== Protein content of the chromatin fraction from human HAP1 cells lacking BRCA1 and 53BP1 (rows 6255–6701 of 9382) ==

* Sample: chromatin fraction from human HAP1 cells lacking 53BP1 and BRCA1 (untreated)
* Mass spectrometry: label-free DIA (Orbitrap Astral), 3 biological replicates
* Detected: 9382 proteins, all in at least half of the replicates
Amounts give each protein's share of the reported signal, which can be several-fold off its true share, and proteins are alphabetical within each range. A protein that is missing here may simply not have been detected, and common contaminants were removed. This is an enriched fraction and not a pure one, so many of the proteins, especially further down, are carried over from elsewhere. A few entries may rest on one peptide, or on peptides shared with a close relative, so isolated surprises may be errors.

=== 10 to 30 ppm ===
ABCC4; ADAP1; ADAT3; AFAP1; AGO1; AGPAT2; AGPAT3; AHDC1; AHI1-DT; AKAP10; ALKBH3; ALKBH4; AP1S3; APBA3; APOL2; ARHGAP19.
ARHGEF11; ARHGEF16; ASAP2; ASL; ASXL1; AUTS2; B4GALT3; B4GALT7; BBS9; BCS1L; BICD1; BLOC1S5; BRMS1; C1orf198; C2CD3; CACNB4/CACNB3/CACNB2.
CACUL1; CAMKMT; CBX4; CCDC106; CCDC117; CCDC186; CCDC28A; CCDC32; CCDC85B; CCNL2; CCP110; CDAN1; CDC37L1; CEBPD; CEP44; CHPF.
CHRNG; CHSY1; CIBAR1; CIP2A; CLDND1; CLIP2; CLK2; CLYBL; COA1; COL6A2; COQ4; COX7A2L; COX7C; CPNE2; CTDNEP1; CTSH.
DCAF10; DCP1B; DERL2; DGKE; DIRAS1; DOCK4; DTX3L; DUS1L; DYNC2I2; E2F3; E2F5/E2F4; E2F7; EDRF1; EFCAB5; EFNB3; EIF2AK3.
EIF4E2; ENTR1; EPOP; ESRP1; ETFDH; FAM98C; FANCB; FBLIM1; FBXL20; FBXL3; FBXO5; FGFR1; FKBP7; FLCN; FMN1; FRMD6.
FZD2; GABRA5; GALNS; GALNT11; GEN1; GFOD2/GFOD1; GMEB1; GNAZ; GNB4; GORASP1; GPR180; HDAC8; HECTD4; HMGXB4; HOOK1; HS3ST4.
ID1; IFT22; IFT52; IFT70A/IFT70B; IFT74; IMPACT; INO80E; IQCB1; IREB2; ISL2; ITFG2; JPH1; KANSL3; KAT6A; KDM3A; KDM4A.
KDM4C; KIF18B; KLF13; KLHL13; KLHL7; LAMA5; LAMB1; LENG1; LINGO1; LRCH1; LRRC14; LRRC8C; LYSMD2; MACO1; MADD; MAFF.
MAN2C1; MAP2K5; MAPK7; MDK; MED13; MEGF9; MEX3B; MEX3D; MFSD10; MGAT1; MGAT4B; MLLT10; MNT; MRFAP1L2; MT-CO3; MTERF1.
MTERF4; MTHFSD; MYC; MYSM1; NCOA2; NCOA3; NME6; NPR2; NSUN7; PASK; PATJ; PDE3B; PEAK1; PEX26; PIGO; PLCD1.
PLSCR3; PLTP; PLXDC2; PLXNA2/PLXNA3/PLXNA1; PROSER1; PRX; PSMB9; PTTG1IP; PXN; R3HDM1; RAB31; RABGAP1L; RAP1GAP/RAP1GAP2; RBCK1; RBSN; RCAN1.
REEP1; RENBP; RFXAP; RSRC2; SAG; SCN11A; SCYL3; SDC2; SEPTIN4/SEPTIN7; SETD1B; SHARPIN; SIKE1; SIX3; SLC19A1; SLC25A36/SLC25A33; SLC30A1.
SLC30A9; SLC67A1; SLC7A6; SLFN13/SLFN11; SMCR8; SMG1; SMPD1; SNRNP25; SP1; SPIN3/SPIN2B/SPIN1; SPIRE1; STK3; SUMF2; SUPT20H; SYDE1; SYNJ1.
TBC1D22B; TBC1D25; TBPL1; TCTN3; TDRD7; TESC; TFPT; TINF2; TMCC3; TMEM59; TNRC6B; TRAF3; TRIM4; TRIO; TRMT10A; TRPT1.
TTYH3; TUFT1; UEVLD; UGCG; USF2; USP20; VPS41; VPS8; VSIG10; VSNL1; WDR87; WIPI2; YBX2; ZFYVE1; ZFYVE26; ZNF277.
ZNF281; ZNF597; ZNG1E/ZNG1B; ZSWIM9.

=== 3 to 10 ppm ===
ABHD15; ABHD17C; ABHD4; ABHD5; ABL2; ACBD5; AGPAT4; AKIRIN2; ALKBH6; ALKBH7; ANGEL2; ANKRD50; APBA2; APC; ARFRP1; ARMCX5; ARSK; ASPM.
ASXL2; AXIN1; B4GALT5/B4GALT6; BBLN; BECN1; BICRA; BRCA1; BRF1; C2orf69; CA5B; CAMK1D; CAPN5; CBARP; CCDC127; CCDC51; CD55; CDK14/CDK16; CDK17.
CERCAM; CISD3; CLK1; CLN3; CNNM4; CNTNAP1; CUL7; CWF19L2; CYBRD1; DAAM1; DAPK3; DCBLD2; DENND4A; DENND4B; DIP2C; DPY19L4; DROSHA; E2F6.
EIF4E3; ELP6; ENKD1; EPC2; EPDR1; EPHB3; EXTL2; FAAP100; FAM120B; FAM76B; FAM83H; FBXO2; FBXW8; FEZ2; FGD4; FGF2; FGFR1OP2; FHIT.
FOXC1; GABARAPL1; GCNT1; GOLGA6L22; GPAT4; GUCY1B1; HCFC2; HELZ2; HEMK2; HOMEZ; HPS5; IFT172; IRAK4; JAK1; JTB; KANSL1; KBTBD2; LIMCH1.
LIN54; LPIN1; LRRC28; MAPKAPK5; MAPRE3; MEIS1/MEIS2; MGAT5; MINK1; MNX1; MRM2; MTRFR; MYO1F/MYO1E; NDUFB8; NEDD9; NEURL4; NKTR; NPTX1; NSG1.
NTAN1; ODF2L; PALM2AKAP2; PANK2/PANK3; PDPK1; PDSS1; PEX7; PIBF1; PITPNC1; PPM1L; PPP1R35; PPP1R3D; PPP2R3C; PRDM15; PRKAA2/PRKAA1; RBFA; RBMS2; RCSD1.
RELN; RERE; RFFL; RGS22; RIC1; RMND5A; ROMO1; ROR2; SENP2; SENP6; SLC25A25/SLC25A23; SLC39A11; SLC6A6; SNCB; SNX11; SNX29; SOWAHC; SOX5.
SPG11; SRD5A3; SSBP4; STIM2; STRADA; SUPT7L; TAF11; TANC1; TASP1; TBX5; TGFBR1; TGFBRAP1; THAP4; TLCD4; TMEM126B; TMEM263; TMPPE; TNFRSF10A.
TNRC6A; TOR1B; TRAF6; TRIM13; TRIM2; TRIM3; TRIM32; TRIM47; TRIM58; TSEN2; TSPY9/TSPY2/TSPY3/…; ULBP3/ULBP1; UVSSA; VANGL1; VWA1; WDR37; WDR83; ZBTB34.
ZER1; ZFYVE9; ZNF143; ZNF444; ZNF511; ZNF865; ZNFX1.